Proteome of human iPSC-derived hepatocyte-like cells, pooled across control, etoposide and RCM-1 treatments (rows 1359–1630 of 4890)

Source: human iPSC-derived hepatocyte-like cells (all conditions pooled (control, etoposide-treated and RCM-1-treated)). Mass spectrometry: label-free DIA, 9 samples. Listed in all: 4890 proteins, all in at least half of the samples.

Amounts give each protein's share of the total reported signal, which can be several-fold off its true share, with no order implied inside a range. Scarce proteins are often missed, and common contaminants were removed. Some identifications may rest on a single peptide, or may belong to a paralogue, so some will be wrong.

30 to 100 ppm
• ACADS, Short-chain specific acyl-CoA dehydrogenase, mitochondrial
• ACOT1, Acyl-coenzyme A thioesterase 1
• ACTA2, Actin, aortic smooth muscle
• ACY1, Aminoacylase-1
• ADAM10, Disintegrin and metalloproteinase domain-containing protein 10
• ADD3, Gamma-adducin
• AFG3L2, Mitochondrial inner membrane m-AAA protease component AFG3L2
• AGK, Acylglycerol kinase, mitochondrial
• AGPS, Alkyldihydroxyacetonephosphate synthase, peroxisomal
• AGRN, Agrin
• AIMP2, Aminoacyl tRNA synthase complex-interacting multifunctional protein 2
• AK1, Adenylate kinase isoenzyme 1
• AKR1B1, Aldo-keto reductase family 1 member B1
• ALG5, Dolichyl-phosphate beta-glucosyltransferase
• AMPD2, AMP deaminase 2
• ANAPC7, Anaphase-promoting complex subunit 7
• AP3D1, AP-3 complex subunit delta-1
• AP3M1, AP-3 complex subunit mu-1
• APOC1, Apolipoprotein C-I
• ARL3, ADP-ribosylation factor-like protein 3
• ASNS, Asparagine synthetase [glutamine-hydrolyzing]
• ATP13A1, Endoplasmic reticulum transmembrane helix translocase
• ATP2B1, Plasma membrane calcium-transporting ATPase 1
• ATP5ME, ATP synthase F(0) complex subunit e, mitochondrial
• ATP5MJ, ATP synthase F(0) complex subunit j, mitochondrial
• ATP6V1D, V-type proton ATPase subunit D
• ATP6V1H, V-type proton ATPase subunit H
• BAG2, BAG family molecular chaperone regulator 2
• BCLAF1, Bcl-2-associated transcription factor 1
• BIN1, Myc box-dependent-interacting protein 1
• BTF3, Transcription factor BTF3
• BUB3, Mitotic checkpoint protein BUB3
• CACYBP, Calcyclin-binding protein
• CAPG, Macrophage-capping protein
• CASP3, Caspase-3
• CASP6, Caspase-6
• CBS, Cystathionine beta-synthase
• CBX3, Chromobox protein homolog 3
• CCDC47, PAT complex subunit CCDC47
• CDH17, Cadherin-17
• CDV3, Protein CDV3 homolog
• CEMIP2, Cell surface hyaluronidase CEMIP2
• CISD1, CDGSH iron-sulfur domain-containing protein 1
• CLIC4, Chloride intracellular channel protein 4
• CMBL, Carboxymethylenebutenolidase homolog
• CMTM3, CKLF-like MARVEL transmembrane domain-containing protein 3
• COL18A1, Collagen alpha-1(XVIII) chain
• COMT, Catechol O-methyltransferase
• CPNE1, Copine-1
• CREG1, Protein CREG1
• CSNK2A1, Casein kinase II subunit alpha
• CTHRC1, Collagen triple helix repeat-containing protein 1
• CTPS1, CTP synthase 1
• CYFIP1, Cytoplasmic FMR1-interacting protein 1
• CYRIB, CYFIP-related Rac1 interactor B
• DAG1, Dystroglycan 1
• DDAH2, Putative hydrolase DDAH2
• DDB1, DNA damage-binding protein 1
• DDX6, Probable ATP-dependent RNA helicase DDX6
• DEK, Protein DEK
• DKC1, H/ACA ribonucleoprotein complex subunit DKC1
• DNAJA2, DnaJ homolog subfamily A member 2
• DNAJC10, DnaJ homolog subfamily C member 10
• DNASE2, Deoxyribonuclease-2-alpha
• DNPH1, 5-hydroxymethyl-dUMP N-hydrolase
• DPM1, Dolichol-phosphate mannosyltransferase subunit 1
• DPP3, Dipeptidyl peptidase 3
• DUOX1, Dual oxidase 1
• DYNC1LI1, Cytoplasmic dynein 1 light intermediate chain 1
• DYNLRB1, Dynein light chain roadblock-type 1
• EEA1, Early endosome antigen 1
• EHD4, EH domain-containing protein 4
• EIF3J, Eukaryotic translation initiation factor 3 subunit J
• EIF4A2, Eukaryotic initiation factor 4A-II
• EIF5B, Eukaryotic translation initiation factor 5B
• EMC7, Endoplasmic reticulum membrane protein complex subunit 7
• ENAH, Protein enabled homolog
• ENO2, Gamma-enolase
• ENOPH1, Enolase-phosphatase E1
• EPHX2, Bifunctional epoxide hydrolase 2
• EPN1, Epsin-1
• EPRS1, Bifunctional glutamate/proline--tRNA ligase
• ETHE1, Persulfide dioxygenase ETHE1, mitochondrial
• F3, Tissue factor
• FADS2, Acyl-CoA 6-desaturase
• FAH, Fumarylacetoacetase
• FARP1, FERM, ARHGEF and pleckstrin domain-containing protein 1
• FERMT2, Fermitin family homolog 2
• FKBP7, Peptidyl-prolyl cis-trans isomerase FKBP7
• FLII, Protein flightless-1 homolog
• FRZB, Secreted frizzled-related protein 3
• GALK1, Galactokinase
• GALM, Galactose mutarotase
• GAR1, H/ACA ribonucleoprotein complex subunit 1
• GART, Trifunctional purine biosynthetic protein adenosine-3
• GATD3, Glutamine amidotransferase-like class 1 domain-containing protein 3, mitochondrial
• GLDC, Glycine dehydrogenase (decarboxylating), mitochondrial
• GLRX3, Glutaredoxin-3
• GLS, Glutaminase kidney isoform, mitochondrial
• GMFB, Glia maturation factor beta
• GMPPB, Mannose-1-phosphate guanylyltransferase catalytic subunit beta
• GNA11, Guanine nucleotide-binding protein subunit alpha-11
• GORASP2, Golgi reassembly-stacking protein 2
• GPC3, Glypican-3
• GPC6, Glypican-6
• GPD2, Glycerol-3-phosphate dehydrogenase, mitochondrial
• GRB2, Growth factor receptor-bound protein 2
• GSR, Glutathione reductase, mitochondrial
• GSS, Glutathione synthetase
• GUSB, Beta-glucuronidase
• GYG1, Glycogenin-1
• H1-10, Histone H1.10
• H6PD, GDH/6PGL endoplasmic bifunctional protein
• HACD2, Very-long-chain (3R)-3-hydroxyacyl-CoA dehydratase 2
• HAGH, Hydroxyacylglutathione hydrolase, mitochondrial
• HEBP1, Heme-binding protein 1
• HLA-A, HLA class I histocompatibility antigen, A alpha chain
• HMGB3, High mobility group protein B3
• HMOX2, Heme oxygenase 2
• HNRNPA0, Heterogeneous nuclear ribonucleoprotein A0
• HNRNPAB, Heterogeneous nuclear ribonucleoprotein A/B
• HNRNPH2, Heterogeneous nuclear ribonucleoprotein H2
• HRAS, GTPase HRas
• HTRA1, Serine protease HTRA1
• IDE, Insulin-degrading enzyme
• IGF2R, Cation-independent mannose-6-phosphate receptor
• IST1, IST1 homolog
• ITGA1, Integrin alpha-1
• ITGA5, Integrin alpha-5
• ITM2C, Integral membrane protein 2C
• JAGN1, Protein jagunal homolog 1
• KLC1, Kinesin light chain 1
• KRTCAP2, Dolichyl-diphosphooligosaccharide--protein glycosyltransferase subunit KCP2
• LAMA1, Laminin subunit alpha-1
• LAMTOR3, Ragulator complex protein LAMTOR3
• LIMS1, LIM and senescent cell antigen-like-containing domain protein 1
• LIN7C, Protein lin-7 homolog C
• LITAF, Lipopolysaccharide-induced tumor necrosis factor-alpha factor
• LPCAT1, Lysophosphatidylcholine acyltransferase 1
• LSM2, U6 snRNA-associated Sm-like protein LSm2
• LSR, Lipolysis-stimulated lipoprotein receptor
• LYPLA2, Acyl-protein thioesterase 2
• MAN2B1, Lysosomal alpha-mannosidase
• MAN2B2, Epididymis-specific alpha-mannosidase
• MAOA, Amine oxidase [flavin-containing] A
• MAPRE2, Microtubule-associated protein RP/EB family member 2
• MAST4, Microtubule-associated serine/threonine-protein kinase 4
• ME2, NAD-dependent malic enzyme, mitochondrial
• MET, Hepatocyte growth factor receptor
• MTHFD1L, Monofunctional C1-tetrahydrofolate synthase, mitochondrial
• MYL3, Myosin light chain 3
• MYL4, Myosin light chain 4
• NABP1, SOSS complex subunit B2
• NAPG, Gamma-soluble NSF attachment protein
• NDUFA13, NADH dehydrogenase [ubiquinone] 1 alpha subcomplex subunit 13
• NDUFA4, Cytochrome c oxidase subunit NDUFA4
• NDUFA6, NADH dehydrogenase [ubiquinone] 1 alpha subcomplex subunit 6
• NDUFA9, NADH dehydrogenase [ubiquinone] 1 alpha subcomplex subunit 9, mitochondrial
• NDUFS1, NADH-ubiquinone oxidoreductase 75 kDa subunit, mitochondrial
• NDUFS4, NADH dehydrogenase [ubiquinone] iron-sulfur protein 4, mitochondrial
• NDUFS5, NADH dehydrogenase [ubiquinone] iron-sulfur protein 5
• NDUFS7, NADH dehydrogenase [ubiquinone] iron-sulfur protein 7, mitochondrial
• NDUFS8, NADH dehydrogenase [ubiquinone] iron-sulfur protein 8, mitochondrial
• NDUFV1, NADH dehydrogenase [ubiquinone] flavoprotein 1, mitochondrial
• NDUFV2, NADH dehydrogenase [ubiquinone] flavoprotein 2, mitochondrial
• NEU1, Sialidase-1
• NIBAN2, Protein Niban 2
• NIT2, Omega-amidase NIT2
• NPLOC4, Nuclear protein localization protein 4 homolog
• NRAS, GTPase NRas
• NT5C2, Cytosolic purine 5'-nucleotidase
• NTRK3, NT-3 growth factor receptor
• NUDC, Nuclear migration protein nudC
• NUDT9, ADP-ribose pyrophosphatase, mitochondrial
• OCIAD1, OCIA domain-containing protein 1
• PABPN1, Polyadenylate-binding protein 2
• PALLD, Palladin
• PARVA, Alpha-parvin
• PDAP1, 28 kDa heat- and acid-stable phosphoprotein
• PGM2, Phosphopentomutase
• PICALM, Phosphatidylinositol-binding clathrin assembly protein
• PITPNB, Phosphatidylinositol transfer protein beta isoform
• PLA2G15, Lysosomal phospholipase A and acyltransferase
• PLTP, Phospholipid transfer protein
• PMPCA, Mitochondrial-processing peptidase subunit alpha
• PPP2R2A, Serine/threonine-protein phosphatase 2A 55 kDa regulatory subunit B alpha isoform
• PPP3CA, Protein phosphatase 3 catalytic subunit alpha
• PREP, Prolyl endopeptidase
• PRKAR2A, cAMP-dependent protein kinase type II-alpha regulatory subunit
• PRNP, Major prion protein
• PRPF19, Pre-mRNA-processing factor 19
• PRPF8, Pre-mRNA-processing-splicing factor 8
• PSMC2, 26S proteasome regulatory subunit 7
• PSMD10, 26S proteasome non-ATPase regulatory subunit 10
• PSME2, Proteasome activator complex subunit 2
• PSPC1, Paraspeckle component 1
• PTDSS1, Phosphatidylserine synthase 1
• PTGIS, Prostacyclin synthase
• PTK7, Inactive tyrosine-protein kinase 7
• PTPN1, Tyrosine-protein phosphatase non-receptor type 1
• QDPR, Dihydropteridine reductase
• RAB27B, Ras-related protein Rab-27B
• RAB35, Ras-related protein Rab-35
• RAB9A, Ras-related protein Rab-9A
• RAP1GDS1, Rap1 GTPase-GDP dissociation stimulator 1
• RBM14, RNA-binding protein 14
• RBM39, RNA-binding protein 39
• RECQL, ATP-dependent DNA helicase Q1
• RRAGC, Ras-related GTP-binding protein C
• RTCA, RNA 3'-terminal phosphate cyclase
• RUVBL1, RuvB-like 1
• SAE1, SUMO-activating enzyme subunit 1
• SAFB, Scaffold attachment factor B1
• SCCPDH, Saccharopine dehydrogenase-like oxidoreductase
• SCFD1, Sec1 family domain-containing protein 1
• SCRIB, Protein scribble homolog
• SCRN1, Secernin-1
• SDF2, Stromal cell-derived factor 2
• SEC62, Translocation protein SEC62
• SEC63, Translocation protein SEC63 homolog
• SF3A1, Splicing factor 3A subunit 1
• SF3B2, Splicing factor 3B subunit 2
• SH3BGRL2, SH3 domain-binding glutamic acid-rich-like protein 2
• SH3GL1, Endophilin-A2
• SH3PXD2B, SH3 and PX domain-containing protein 2B
• SIAE, Sialate O-acetylesterase
• SIL1, Nucleotide exchange factor SIL1
• SLC19A3, Thiamine transporter 2
• SLC1A5, Neutral amino acid transporter B(0)
• SLC25A10, Mitochondrial dicarboxylate carrier
• SLC35B2, Adenosine 3'-phospho 5'-phosphosulfate transporter 1
• SLC36A1, Proton-coupled amino acid transporter 1
• SLC38A2, Sodium-coupled neutral amino acid symporter 2
• SLC44A1, Choline transporter-like protein 1
• SMPDL3B, Acid sphingomyelinase-like phosphodiesterase 3b
• SNRNP200, U5 small nuclear ribonucleoprotein 200 kDa helicase
• SNRPA1, U2 small nuclear ribonucleoprotein A'
• SP100, Nuclear autoantigen Sp-100
• SPINT1, Kunitz-type protease inhibitor 1
• SPNS1, Protein spinster homolog 1
• SPTBN2, Spectrin beta chain, non-erythrocytic 2
• SPTLC1, Serine palmitoyltransferase 1
• SRP14, Signal recognition particle 14 kDa protein
• SRP54, Signal recognition particle subunit SRP54
• SRSF9, Serine/arginine-rich splicing factor 9
• STBD1, Starch-binding domain-containing protein 1
• STX12, Syntaxin-12
• SUPT16H, FACT complex subunit SPT16
• SYMPK, Symplekin
• TAX1BP3, Tax1-binding protein 3
• TCIRG1, V-type proton ATPase 116 kDa subunit a 3
• TFAM, Transcription factor A, mitochondrial
• THBS1, Thrombospondin-1
• TLN2, Talin-2
• TMBIM1, Protein lifeguard 3
• TMED8, Protein TMED8
• TMEM263, Transmembrane protein 263
• TMEM30A, Cell cycle control protein 50A
• TOLLIP, Toll-interacting protein
• TOMM70, Mitochondrial import receptor subunit TOM70
• TSN, Translin
• TTYH3, Protein tweety homolog 3
• TWF2, Twinfilin-2
• TXNRD1, Thioredoxin reductase 1, cytoplasmic
• UBA6, Ubiquitin-like modifier-activating enzyme 6
• UBE2G1, Ubiquitin-conjugating enzyme E2 G1
• UBE2I, SUMO-conjugating enzyme UBC9
• UQCRB, Cytochrome b-c1 complex subunit 7
• VPS4B, Vacuolar protein sorting-associated protein 4B
• YIPF3, Protein YIPF3
• YKT6, Synaptobrevin homolog YKT6
• ZNF669, Zinc finger protein 669